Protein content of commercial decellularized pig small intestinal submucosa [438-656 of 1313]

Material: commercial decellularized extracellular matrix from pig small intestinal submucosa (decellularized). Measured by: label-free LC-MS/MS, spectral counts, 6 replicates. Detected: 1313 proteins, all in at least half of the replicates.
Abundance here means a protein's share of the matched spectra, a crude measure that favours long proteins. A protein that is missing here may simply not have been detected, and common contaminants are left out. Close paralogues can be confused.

{"gene_or_accession": "GOT1", "description": "Aspartate aminotransferase, cytoplasmic", "abundance (ppm)": 400, "found_in": "6/6"}
{"gene_or_accession": "ARRB1", "description": "Beta-arrestin-1", "abundance (ppm)": 400, "found_in": "6/6"}
{"gene_or_accession": "A0A8D0Z3A5", "description": "Carbonyl reductase (NADPH)", "abundance (ppm)": 400, "found_in": "6/6"}
{"gene_or_accession": "FERMT3", "description": "FERM domain containing kindlin 3", "abundance (ppm)": 400, "found_in": "6/6"}
{"gene_or_accession": "A0A480JT72", "description": "RuvB-like helicase", "abundance (ppm)": 390, "found_in": "6/6"}
{"gene_or_accession": "PSMC3", "description": "26S proteasome regulatory subunit 6A", "abundance (ppm)": 390, "found_in": "6/6"}
{"gene_or_accession": "SEPTIN9", "description": "Septin 9", "abundance (ppm)": 390, "found_in": "6/6"}
{"gene_or_accession": "PRDX4", "description": "thioredoxin-dependent peroxiredoxin", "abundance (ppm)": 390, "found_in": "6/6"}
{"gene_or_accession": "C1QA", "description": "Complement C1q subcomponent subunit A", "abundance (ppm)": 390, "found_in": "6/6"}
{"gene_or_accession": "RPL17", "description": "Large ribosomal subunit protein uL22", "abundance (ppm)": 390, "found_in": "6/6"}
{"gene_or_accession": "A0A480YNR0", "description": "Ornithine aminotransferase", "abundance (ppm)": 380, "found_in": "6/6"}
{"gene_or_accession": "PHB2", "description": "Prohibitin", "abundance (ppm)": 380, "found_in": "6/6"}
{"gene_or_accession": "ARHGAP1", "description": "Rho GTPase activating protein 1", "abundance (ppm)": 380, "found_in": "6/6"}
{"gene_or_accession": "CAPZB", "description": "F-actin-capping protein subunit beta", "abundance (ppm)": 380, "found_in": "6/6"}
{"gene_or_accession": "PSME2", "description": "Proteasome activator complex subunit 2", "abundance (ppm)": 380, "found_in": "4/6"}
{"gene_or_accession": "GFPT1", "description": "Glutamine--fructose-6-phosphate aminotransferase [isomerizing] 1", "abundance (ppm)": 380, "found_in": "6/6"}
{"gene_or_accession": "A0A8D0PG28", "description": "Large ribosomal subunit protein uL5", "abundance (ppm)": 380, "found_in": "6/6"}
{"gene_or_accession": "A0A8D0IAU2", "description": "Prolyl 4-hydroxylase subunit alpha-1", "abundance (ppm)": 380, "found_in": "6/6"}
{"gene_or_accession": "AOC1", "description": "Diamine oxidase [copper-containing]", "abundance (ppm)": 380, "found_in": "6/6"}
{"gene_or_accession": "RPL31", "description": "Large ribosomal subunit protein eL31", "abundance (ppm)": 380, "found_in": "6/6"}
{"gene_or_accession": "BDH2", "description": "Dehydrogenase/reductase SDR family member 6", "abundance (ppm)": 380, "found_in": "6/6"}
{"gene_or_accession": "F13A1", "description": "Coagulation factor XIII A chain", "abundance (ppm)": 380, "found_in": "6/6"}
{"gene_or_accession": "PSMB3", "description": "Proteasome subunit beta", "abundance (ppm)": 370, "found_in": "6/6"}
{"gene_or_accession": "A0A4X1UFJ9", "description": "Glycerol-3-phosphate dehydrogenase", "abundance (ppm)": 370, "found_in": "6/6"}
{"gene_or_accession": "XPO5", "description": "Exportin-5", "abundance (ppm)": 370, "found_in": "6/6"}
{"gene_or_accession": "A0A8D1WKB8", "description": "Protein phosphatase 1 regulatory subunit 7", "abundance (ppm)": 370, "found_in": "6/6"}
{"gene_or_accession": "CKMT1A", "description": "Creatine kinase U-type, mitochondrial", "abundance (ppm)": 370, "found_in": "6/6"}
{"gene_or_accession": "RAB11B", "description": "small monomeric GTPase", "abundance (ppm)": 370, "found_in": "6/6"}
{"gene_or_accession": "ERP29", "description": "Endoplasmic reticulum resident protein 29", "abundance (ppm)": 370, "found_in": "6/6"}
{"gene_or_accession": "ST13", "description": "ST13 Hsp70 interacting protein", "abundance (ppm)": 370, "found_in": "6/6"}
{"gene_or_accession": "PRXL2A", "description": "Peroxiredoxin-like 2A", "abundance (ppm)": 370, "found_in": "6/6"}
{"gene_or_accession": "ARCN1", "description": "Coatomer subunit delta", "abundance (ppm)": 360, "found_in": "6/6"}
{"gene_or_accession": "A0A480HRC0", "description": "Triokinase/FMN cyclase", "abundance (ppm)": 360, "found_in": "6/6"}
{"gene_or_accession": "A0A5G2R836", "description": "Integrin alpha-1", "abundance (ppm)": 360, "found_in": "6/6"}
{"gene_or_accession": "RAN", "description": "GTP-binding nuclear protein Ran", "abundance (ppm)": 360, "found_in": "6/6"}
{"gene_or_accession": "RPL22", "description": "Large ribosomal subunit protein eL22", "abundance (ppm)": 360, "found_in": "6/6"}
{"gene_or_accession": "ILF3", "description": "Interleukin enhancer binding factor 3", "abundance (ppm)": 360, "found_in": "6/6"}
{"gene_or_accession": "PNP", "description": "Purine nucleoside phosphorylase", "abundance (ppm)": 360, "found_in": "6/6"}
{"gene_or_accession": "CPNE1", "description": "Copine-1", "abundance (ppm)": 360, "found_in": "6/6"}
{"gene_or_accession": "A0A4X1VP71", "description": "C-type lectin domain-containing protein", "abundance (ppm)": 350, "found_in": "6/6"}
{"gene_or_accession": "RPL26L1", "description": "Ribosomal protein L26-like 1", "abundance (ppm)": 350, "found_in": "6/6"}
{"gene_or_accession": "A0A8D0Q481", "description": "alcohol dehydrogenase", "abundance (ppm)": 350, "found_in": "6/6"}
{"gene_or_accession": "CAVIN3", "description": "Caveolae associated protein 3", "abundance (ppm)": 350, "found_in": "6/6"}
{"gene_or_accession": "H2AZ1", "description": "Histone H2A", "abundance (ppm)": 350, "found_in": "6/6"}
{"gene_or_accession": "CCT5", "description": "T-complex protein 1 subunit epsilon", "abundance (ppm)": 350, "found_in": "6/6"}
{"gene_or_accession": "CDC37", "description": "Hsp90 co-chaperone Cdc37", "abundance (ppm)": 350, "found_in": "6/6"}
{"gene_or_accession": "PPP1CA", "description": "Serine/threonine-protein phosphatase", "abundance (ppm)": 340, "found_in": "6/6"}
{"gene_or_accession": "CAPNS1", "description": "Calpain small subunit 1", "abundance (ppm)": 340, "found_in": "6/6"}
{"gene_or_accession": "CANX", "description": "Calnexin", "abundance (ppm)": 340, "found_in": "6/6"}
{"gene_or_accession": "TUBA4A", "description": "Tubulin alpha 4a", "abundance (ppm)": 340, "found_in": "6/6"}
{"gene_or_accession": "PSMD5", "description": "26S proteasome non-ATPase regulatory subunit 5", "abundance (ppm)": 340, "found_in": "6/6"}
{"gene_or_accession": "DPYSL3", "description": "Dihydropyrimidinase like 3", "abundance (ppm)": 340, "found_in": "6/6"}
{"gene_or_accession": "FBL", "description": "Fibrillarin", "abundance (ppm)": 340, "found_in": "6/6"}
{"gene_or_accession": "SERPINA3-2", "description": "Alpha-1-antichymotrypsin 2", "abundance (ppm)": 340, "found_in": "6/6"}
{"gene_or_accession": "RRAS", "description": "RAS related", "abundance (ppm)": 330, "found_in": "6/6"}
{"gene_or_accession": "MATR3", "description": "Matrin-3", "abundance (ppm)": 330, "found_in": "6/6"}
{"gene_or_accession": "H1-10", "description": "H1.10 linker histone", "abundance (ppm)": 330, "found_in": "6/6"}
{"gene_or_accession": "SDHA", "description": "Succinate dehydrogenase [ubiquinone] flavoprotein subunit, mitochondrial", "abundance (ppm)": 330, "found_in": "6/6"}
{"gene_or_accession": "ALDH3A2", "description": "Aldehyde dehydrogenase family 3 member A2", "abundance (ppm)": 330, "found_in": "6/6"}
{"gene_or_accession": "SRSF7", "description": "Serine/arginine-rich splicing factor 7", "abundance (ppm)": 330, "found_in": "6/6"}
{"gene_or_accession": "GSTO1", "description": "Glutathione S-transferase omega-1", "abundance (ppm)": 330, "found_in": "6/6"}
{"gene_or_accession": "NAP1L4", "description": "Nucleosome assembly protein 1 like 4", "abundance (ppm)": 330, "found_in": "6/6"}
{"gene_or_accession": "HNRNPH3", "description": "Heteroous nuclear ribonucleoprotein H3", "abundance (ppm)": 320, "found_in": "6/6"}
{"gene_or_accession": "DPP3", "description": "Dipeptidyl peptidase 3", "abundance (ppm)": 320, "found_in": "5/6"}
{"gene_or_accession": "PRKACB", "description": "cAMP-dependent protein kinase catalytic subunit beta", "abundance (ppm)": 320, "found_in": "6/6"}
{"gene_or_accession": "RDX", "description": "Radixin", "abundance (ppm)": 320, "found_in": "6/6"}
{"gene_or_accession": "VAT1", "description": "Synaptic vesicle membrane protein VAT-1 homolog", "abundance (ppm)": 320, "found_in": "6/6"}
{"gene_or_accession": "LAMA5", "description": "Laminin subunit alpha-5", "abundance (ppm)": 320, "found_in": "6/6"}
{"gene_or_accession": "FBLN5", "description": "Fibulin-5", "abundance (ppm)": 320, "found_in": "6/6"}
{"gene_or_accession": "SELENBP1", "description": "Methanethiol oxidase", "abundance (ppm)": 320, "found_in": "6/6"}
{"gene_or_accession": "HSPA4", "description": "Heat shock 70 kDa protein 4", "abundance (ppm)": 320, "found_in": "6/6"}
{"gene_or_accession": "RRBP1", "description": "Ribosome-binding protein 1", "abundance (ppm)": 320, "found_in": "5/6"}
{"gene_or_accession": "A0A4X1UPE2", "description": "J domain-containing protein", "abundance (ppm)": 320, "found_in": "6/6"}
{"gene_or_accession": "IGHG3", "description": "IgG heavy chian constant region", "abundance (ppm)": 320, "found_in": "6/6"}
{"gene_or_accession": "A0A8D0SMG7", "description": "Collagen alpha-3(VI) chain", "abundance (ppm)": 310, "found_in": "6/6"}
{"gene_or_accession": "PPID", "description": "Peptidyl-prolyl cis-trans isomerase D", "abundance (ppm)": 310, "found_in": "6/6"}
{"gene_or_accession": "UGP2", "description": "UTP--glucose-1-phosphate uridylyltransferase", "abundance (ppm)": 310, "found_in": "6/6"}
{"gene_or_accession": "PSMA4", "description": "Proteasome subunit alpha type", "abundance (ppm)": 310, "found_in": "6/6"}
{"gene_or_accession": "DLST", "description": "Dihydrolipoyllysine-residue succinyltransferase component of 2-oxoglutarate dehydrogenase complex, mitochondrial", "abundance (ppm)": 310, "found_in": "6/6"}
{"gene_or_accession": "PURB", "description": "Purine rich element binding protein B", "abundance (ppm)": 300, "found_in": "6/6"}
{"gene_or_accession": "A0A8D0MPW9", "description": "Collagen IV NC1 domain-containing protein", "abundance (ppm)": 300, "found_in": "6/6"}
{"gene_or_accession": "OTUB1", "description": "ubiquitinyl hydrolase 1", "abundance (ppm)": 300, "found_in": "6/6"}
{"gene_or_accession": "API5", "description": "Apoptosis inhibitor 5", "abundance (ppm)": 300, "found_in": "6/6"}
{"gene_or_accession": "PCBP1", "description": "Poly(rC) binding protein 1", "abundance (ppm)": 300, "found_in": "6/6"}
{"gene_or_accession": "NDUFS1", "description": "NADH-ubiquinone oxidoreductase 75 kDa subunit, mitochondrial", "abundance (ppm)": 300, "found_in": "6/6"}
{"gene_or_accession": "A0A480HZK3", "description": "Fibulin-1", "abundance (ppm)": 300, "found_in": "6/6"}
{"gene_or_accession": "PSPC1", "description": "Paraspeckle component 1", "abundance (ppm)": 300, "found_in": "6/6"}
{"gene_or_accession": "RPS23", "description": "Small ribosomal subunit protein uS12", "abundance (ppm)": 300, "found_in": "6/6"}
{"gene_or_accession": "MAPK3", "description": "Mitogen-activated protein kinase", "abundance (ppm)": 300, "found_in": "6/6"}
{"gene_or_accession": "PDLIM7", "description": "PDZ and LIM domain protein 7", "abundance (ppm)": 300, "found_in": "6/6"}
{"gene_or_accession": "SERPINB6", "description": "Serpin B6", "abundance (ppm)": 300, "found_in": "6/6"}
{"gene_or_accession": "SLC25A4", "description": "ADP/ATP translocase", "abundance (ppm)": 290, "found_in": "5/6"}
{"gene_or_accession": "A0A481AYC1", "description": "Cytochrome b-c1 complex subunit 2, mitochondrial", "abundance (ppm)": 290, "found_in": "6/6"}
{"gene_or_accession": "WARS1", "description": "Tryptophan--tRNA ligase, cytoplasmic", "abundance (ppm)": 290, "found_in": "6/6"}
{"gene_or_accession": "ADD3", "description": "Adducin 3", "abundance (ppm)": 290, "found_in": "6/6"}
{"gene_or_accession": "A0A480RQY4", "description": "Myosin-10", "abundance (ppm)": 290, "found_in": "6/6"}
{"gene_or_accession": "ITGA5", "description": "Integrin subunit alpha 5", "abundance (ppm)": 290, "found_in": "6/6"}
{"gene_or_accession": "SBDS", "description": "Ribosome maturation protein SBDS", "abundance (ppm)": 290, "found_in": "6/6"}
{"gene_or_accession": "LOC110255331", "description": "Uncharacterized protein", "abundance (ppm)": 280, "found_in": "6/6"}
{"gene_or_accession": "DNM2", "description": "Dynamin-2", "abundance (ppm)": 280, "found_in": "6/6"}
{"gene_or_accession": "GALM", "description": "Galactose mutarotase", "abundance (ppm)": 280, "found_in": "6/6"}
{"gene_or_accession": "HSPA12B", "description": "Heat shock protein family A (Hsp70) member 12B", "abundance (ppm)": 280, "found_in": "6/6"}
{"gene_or_accession": "A0A8D1IKF8", "description": "Heterogeneous nuclear ribonucleoprotein M", "abundance (ppm)": 280, "found_in": "6/6"}
{"gene_or_accession": "RBM39", "description": "RNA-binding protein 39", "abundance (ppm)": 280, "found_in": "6/6"}
{"gene_or_accession": "RPS26", "description": "Small ribosomal subunit protein eS26", "abundance (ppm)": 280, "found_in": "6/6"}
{"gene_or_accession": "A0A480Q1X5", "description": "Alpha-adducin", "abundance (ppm)": 280, "found_in": "6/6"}
{"gene_or_accession": "IQGAP2", "description": "IQ motif containing GTPase activating protein 2", "abundance (ppm)": 280, "found_in": "6/6"}
{"gene_or_accession": "CNP", "description": "2',3'-cyclic-nucleotide 3'-phosphodiesterase", "abundance (ppm)": 270, "found_in": "5/6"}
{"gene_or_accession": "DDAH2", "description": "DDAH family member 2, ADMA-independent", "abundance (ppm)": 270, "found_in": "6/6"}
{"gene_or_accession": "A0A4X1UPM3", "description": "26S proteasome non-ATPase regulatory subunit 2", "abundance (ppm)": 270, "found_in": "6/6"}
{"gene_or_accession": "SUCLG2", "description": "Succinate--CoA ligase [GDP-forming] subunit beta, mitochondrial", "abundance (ppm)": 270, "found_in": "5/6"}
{"gene_or_accession": "ALOX15", "description": "Polyunsaturated fatty acid lipoxygenase ALOX15", "abundance (ppm)": 270, "found_in": "6/6"}
{"gene_or_accession": "DDX6", "description": "Probable ATP-dependent RNA helicase DDX6", "abundance (ppm)": 270, "found_in": "6/6"}
{"gene_or_accession": "PDXK", "description": "Pyridoxal kinase", "abundance (ppm)": 270, "found_in": "6/6"}
{"gene_or_accession": "RPS24", "description": "40S ribosomal protein S24", "abundance (ppm)": 270, "found_in": "6/6"}
{"gene_or_accession": "CD47", "description": "Leukocyte surface antigen CD47", "abundance (ppm)": 270, "found_in": "6/6"}
{"gene_or_accession": "PPP2R2A", "description": "Serine/threonine-protein phosphatase 2A 55 kDa regulatory subunit B alpha isoform", "abundance (ppm)": 270, "found_in": "6/6"}
{"gene_or_accession": "USP5", "description": "Ubiquitin carboxyl-terminal hydrolase 5", "abundance (ppm)": 270, "found_in": "6/6"}
{"gene_or_accession": "A0A8D1XVV4", "description": "CLIC N-terminal domain-containing protein", "abundance (ppm)": 270, "found_in": "6/6"}
{"gene_or_accession": "A0A8D1H7F2", "description": "Catalase", "abundance (ppm)": 270, "found_in": "6/6"}
{"gene_or_accession": "F1S0D9", "description": "Aspartate--tRNA ligase, cytoplasmic", "abundance (ppm)": 270, "found_in": "6/6"}
{"gene_or_accession": "OGDH", "description": "2-oxoglutarate dehydrogenase complex component E1", "abundance (ppm)": 270, "found_in": "6/6"}
{"gene_or_accession": "HNRNPAB", "description": "Heterogeneous nuclear ribonucleoprotein A/B", "abundance (ppm)": 270, "found_in": "6/6"}
{"gene_or_accession": "TXNDC5", "description": "Thioredoxin domain-containing protein 5", "abundance (ppm)": 270, "found_in": "6/6"}
{"gene_or_accession": "EPHX1", "description": "Epoxide hydrolase 1", "abundance (ppm)": 270, "found_in": "6/6"}
{"gene_or_accession": "TARS1", "description": "threonine--tRNA ligase", "abundance (ppm)": 260, "found_in": "6/6"}
{"gene_or_accession": "NOP56", "description": "Nucleolar protein 56", "abundance (ppm)": 260, "found_in": "5/6"}
{"gene_or_accession": "RPL34", "description": "Large ribosomal subunit protein eL34", "abundance (ppm)": 260, "found_in": "6/6"}
{"gene_or_accession": "A0A4X1V3L5", "description": "Nuclear mitotic apparatus protein 1 N-terminal hook domain-containing protein", "abundance (ppm)": 260, "found_in": "6/6"}
{"gene_or_accession": "INHCA", "description": "Inhibitor of carbonic anhydrase", "abundance (ppm)": 260, "found_in": "5/6"}
{"gene_or_accession": "LMOD1", "description": "Leiomodin-1", "abundance (ppm)": 260, "found_in": "5/6"}
{"gene_or_accession": "PSME1", "description": "Proteasome activator complex subunit 1", "abundance (ppm)": 260, "found_in": "6/6"}
{"gene_or_accession": "CORO1B", "description": "Coronin", "abundance (ppm)": 260, "found_in": "6/6"}
{"gene_or_accession": "SUCLG1", "description": "Succinate--CoA ligase [ADP/GDP-forming] subunit alpha, mitochondrial", "abundance (ppm)": 260, "found_in": "6/6"}
{"gene_or_accession": "PICALM", "description": "Phosphatidylinositol-binding clathrin assembly protein", "abundance (ppm)": 260, "found_in": "6/6"}
{"gene_or_accession": "EIF4A3", "description": "Eukaryotic initiation factor 4A-III", "abundance (ppm)": 250, "found_in": "4/6"}
{"gene_or_accession": "SQOR", "description": "Sulfide:quinone oxidoreductase, mitochondrial", "abundance (ppm)": 250, "found_in": "6/6"}
{"gene_or_accession": "EHD4", "description": "EH domain containing 4", "abundance (ppm)": 250, "found_in": "6/6"}
{"gene_or_accession": "CALU", "description": "Calumenin", "abundance (ppm)": 250, "found_in": "6/6"}
{"gene_or_accession": "MAPK1", "description": "Mitogen-activated protein kinase", "abundance (ppm)": 250, "found_in": "6/6"}
{"gene_or_accession": "SNX9", "description": "Sorting nexin-9", "abundance (ppm)": 250, "found_in": "6/6"}
{"gene_or_accession": "A0A480UPA5", "description": "Guanine nucleotide-binding protein G(s) subunit alpha", "abundance (ppm)": 250, "found_in": "6/6"}
{"gene_or_accession": "PSMA5", "description": "Proteasome subunit alpha type", "abundance (ppm)": 250, "found_in": "6/6"}
{"gene_or_accession": "COPB2", "description": "Coatomer subunit beta'", "abundance (ppm)": 250, "found_in": "6/6"}
{"gene_or_accession": "F2", "description": "Prothrombin", "abundance (ppm)": 250, "found_in": "6/6"}
{"gene_or_accession": "AARSD1", "description": "Alanyl-tRNA editing protein Aarsd1", "abundance (ppm)": 250, "found_in": "5/6"}
{"gene_or_accession": "A0A4X1SN08", "description": "Large ribosomal subunit protein uL15", "abundance (ppm)": 250, "found_in": "6/6"}
{"gene_or_accession": "RPL15", "description": "Large ribosomal subunit protein eL15", "abundance (ppm)": 250, "found_in": "6/6"}
{"gene_or_accession": "A0AA82WPI2", "description": "Tropomyosin alpha-4 chain", "abundance (ppm)": 250, "found_in": "6/6"}
{"gene_or_accession": "PALLD", "description": "Palladin", "abundance (ppm)": 250, "found_in": "6/6"}
{"gene_or_accession": "USO1", "description": "General vesicular transport factor p115", "abundance (ppm)": 250, "found_in": "6/6"}
{"gene_or_accession": "A0A480J9N1", "description": "Myosin-11", "abundance (ppm)": 250, "found_in": "6/6"}
{"gene_or_accession": "TMEM109", "description": "Transmembrane protein 109", "abundance (ppm)": 240, "found_in": "6/6"}
{"gene_or_accession": "CLIC1", "description": "Chloride intracellular channel protein 1", "abundance (ppm)": 240, "found_in": "6/6"}
{"gene_or_accession": "HPRT1", "description": "Hypoxanthine-guanine phosphoribosyltransferase", "abundance (ppm)": 240, "found_in": "5/6"}
{"gene_or_accession": "MAP1B", "description": "Microtubule associated protein 1B", "abundance (ppm)": 240, "found_in": "6/6"}
{"gene_or_accession": "RPL14", "description": "Large ribosomal subunit protein eL14", "abundance (ppm)": 240, "found_in": "6/6"}
{"gene_or_accession": "RAB5B", "description": "RAB5B, member RAS onco family", "abundance (ppm)": 240, "found_in": "6/6"}
{"gene_or_accession": "A0A8D1BH19", "description": "COP9 signalosome subunit 3", "abundance (ppm)": 240, "found_in": "6/6"}
{"gene_or_accession": "A0A8D2CBT0", "description": "Endoplasmic reticulum resident protein 44", "abundance (ppm)": 240, "found_in": "6/6"}
{"gene_or_accession": "RAB10", "description": "small monomeric GTPase", "abundance (ppm)": 240, "found_in": "6/6"}
{"gene_or_accession": "GDI1", "description": "Rab GDP dissociation inhibitor", "abundance (ppm)": 240, "found_in": "6/6"}
{"gene_or_accession": "COL2A1", "description": "Collagen type II alpha 1 chain", "abundance (ppm)": 240, "found_in": "6/6"}
{"gene_or_accession": "C8B", "description": "Complement component C8 beta chain", "abundance (ppm)": 240, "found_in": "6/6"}
{"gene_or_accession": "A0A8D0JT82", "description": "Large ribosomal subunit protein eL33", "abundance (ppm)": 240, "found_in": "6/6"}
{"gene_or_accession": "CAP2", "description": "Adenylyl cyclase-associated protein", "abundance (ppm)": 240, "found_in": "6/6"}
{"gene_or_accession": "DCPS", "description": "m7GpppX diphosphatase", "abundance (ppm)": 240, "found_in": "6/6"}
{"gene_or_accession": "TOR1AIP1", "description": "Torsin-1A-interacting protein 1", "abundance (ppm)": 240, "found_in": "6/6"}
{"gene_or_accession": "COL5A2", "description": "Collagen type V alpha 2 chain", "abundance (ppm)": 240, "found_in": "6/6"}
{"gene_or_accession": "COPS4", "description": "COP9 signalosome complex subunit 4", "abundance (ppm)": 240, "found_in": "5/6"}
{"gene_or_accession": "A0A8D0YMY1", "description": "Calcium-activated chloride channel regulator 1", "abundance (ppm)": 240, "found_in": "6/6"}
{"gene_or_accession": "IDH3A", "description": "Isocitrate dehydrogenase [NAD] subunit alpha, mitochondrial", "abundance (ppm)": 240, "found_in": "6/6"}
{"gene_or_accession": "CFL2", "description": "Cofilin-2", "abundance (ppm)": 240, "found_in": "6/6"}
{"gene_or_accession": "PSMC5", "description": "26S proteasome regulatory subunit 8", "abundance (ppm)": 240, "found_in": "6/6"}
{"gene_or_accession": "PDCD4", "description": "Programmed cell death protein 4", "abundance (ppm)": 230, "found_in": "6/6"}
{"gene_or_accession": "MRI1", "description": "Methylthioribose-1-phosphate isomerase", "abundance (ppm)": 230, "found_in": "6/6"}
{"gene_or_accession": "A0A480NCP4", "description": "Spondin-1", "abundance (ppm)": 230, "found_in": "6/6"}
{"gene_or_accession": "A0A8D1T040", "description": "Ig-like domain-containing protein", "abundance (ppm)": 230, "found_in": "6/6"}
{"gene_or_accession": "PRKAR1A", "description": "cAMP-dependent protein kinase type I-alpha regulatory subunit", "abundance (ppm)": 230, "found_in": "6/6"}
{"gene_or_accession": "KARS1", "description": "Lysine--tRNA ligase", "abundance (ppm)": 230, "found_in": "6/6"}
{"gene_or_accession": "PA14", "description": "MHC class I antigen", "abundance (ppm)": 230, "found_in": "5/6"}
{"gene_or_accession": "CAMK2D", "description": "Calcium/calmodulin-dependent protein kinase type II subunit delta", "abundance (ppm)": 230, "found_in": "6/6"}
{"gene_or_accession": "DAD1", "description": "Dolichyl-diphosphooligosaccharide--protein glycosyltransferase subunit DAD1", "abundance (ppm)": 230, "found_in": "6/6"}
{"gene_or_accession": "RPL29", "description": "Large ribosomal subunit protein eL29", "abundance (ppm)": 230, "found_in": "6/6"}
{"gene_or_accession": "ECHS1", "description": "Enoyl-CoA hydratase, mitochondrial", "abundance (ppm)": 230, "found_in": "5/6"}
{"gene_or_accession": "RAC2", "description": "small monomeric GTPase", "abundance (ppm)": 230, "found_in": "6/6"}
{"gene_or_accession": "TXN", "description": "Thioredoxin", "abundance (ppm)": 230, "found_in": "6/6"}
{"gene_or_accession": "RAB2A", "description": "RAB2A, member RAS onco family", "abundance (ppm)": 230, "found_in": "6/6"}
{"gene_or_accession": "UQCRC1", "description": "Cytochrome b-c1 complex subunit 1, mitochondrial", "abundance (ppm)": 230, "found_in": "5/6"}
{"gene_or_accession": "A0A8D0NNQ3", "description": "High mobility group protein B1", "abundance (ppm)": 230, "found_in": "6/6"}
{"gene_or_accession": "DNPEP", "description": "Aspartyl aminopeptidase", "abundance (ppm)": 230, "found_in": "6/6"}
{"gene_or_accession": "A0A8D1FZE0", "description": "AP-2 complex subunit alpha", "abundance (ppm)": 230, "found_in": "6/6"}
{"gene_or_accession": "AKR7A2", "description": "Aldo-keto reductase family 7 member A2", "abundance (ppm)": 230, "found_in": "6/6"}
{"gene_or_accession": "PGAM2", "description": "Phosphoglycerate mutase", "abundance (ppm)": 230, "found_in": "6/6"}
{"gene_or_accession": "APRT", "description": "adenine phosphoribosyltransferase", "abundance (ppm)": 230, "found_in": "6/6"}
{"gene_or_accession": "DLAT", "description": "Acetyltransferase component of pyruvate dehydrogenase complex", "abundance (ppm)": 220, "found_in": "6/6"}
{"gene_or_accession": "COPB1", "description": "Coatomer subunit beta", "abundance (ppm)": 220, "found_in": "4/6"}
{"gene_or_accession": "NARS1", "description": "Asparagine--tRNA ligase, cytoplasmic", "abundance (ppm)": 220, "found_in": "6/6"}
{"gene_or_accession": "SNTB2", "description": "Beta-2-syntrophin", "abundance (ppm)": 220, "found_in": "6/6"}
{"gene_or_accession": "CPS1", "description": "carbamoyl-phosphate synthase (ammonia)", "abundance (ppm)": 220, "found_in": "6/6"}
{"gene_or_accession": "A0A8D1SK29", "description": "Elongation factor 1-delta", "abundance (ppm)": 220, "found_in": "6/6"}
{"gene_or_accession": "CSNK2A1", "description": "Casein kinase II subunit alpha", "abundance (ppm)": 220, "found_in": "6/6"}
{"gene_or_accession": "HMCN2", "description": "Hemicentin-2", "abundance (ppm)": 220, "found_in": "6/6"}
{"gene_or_accession": "CASP6", "description": "Caspase-6", "abundance (ppm)": 220, "found_in": "6/6"}
{"gene_or_accession": "RPL12", "description": "Large ribosomal subunit protein uL11", "abundance (ppm)": 220, "found_in": "5/6"}
{"gene_or_accession": "XPO1", "description": "Exportin-1", "abundance (ppm)": 220, "found_in": "6/6"}
{"gene_or_accession": "COL4A2", "description": "Collagen type IV alpha 2 chain", "abundance (ppm)": 220, "found_in": "6/6"}
{"gene_or_accession": "CD59", "description": "CD59 glycoprotein", "abundance (ppm)": 210, "found_in": "6/6"}
{"gene_or_accession": "ELAVL1", "description": "ELAV-like protein", "abundance (ppm)": 210, "found_in": "5/6"}
{"gene_or_accession": "HNRNPH1", "description": "Heteroous nuclear ribonucleoprotein H1", "abundance (ppm)": 210, "found_in": "6/6"}
{"gene_or_accession": "RPL21", "description": "Large ribosomal subunit protein eL21", "abundance (ppm)": 210, "found_in": "6/6"}
{"gene_or_accession": "PYGB", "description": "Alpha-1,4 glucan phosphorylase", "abundance (ppm)": 210, "found_in": "5/6"}
{"gene_or_accession": "EIF3A", "description": "Eukaryotic translation initiation factor 3 subunit A", "abundance (ppm)": 210, "found_in": "6/6"}
{"gene_or_accession": "RAB5C", "description": "small monomeric GTPase", "abundance (ppm)": 210, "found_in": "6/6"}
{"gene_or_accession": "FBLN2", "description": "Fibulin-2", "abundance (ppm)": 210, "found_in": "6/6"}
{"gene_or_accession": "SRP68", "description": "Signal recognition particle subunit SRP68", "abundance (ppm)": 210, "found_in": "6/6"}
{"gene_or_accession": "PSMC1", "description": "26S proteasome regulatory subunit 4", "abundance (ppm)": 210, "found_in": "6/6"}
{"gene_or_accession": "A0A4X1V830", "description": "Glutaredoxin-3", "abundance (ppm)": 210, "found_in": "6/6"}
{"gene_or_accession": "PTMA", "description": "Prothymosin alpha", "abundance (ppm)": 210, "found_in": "3/6"}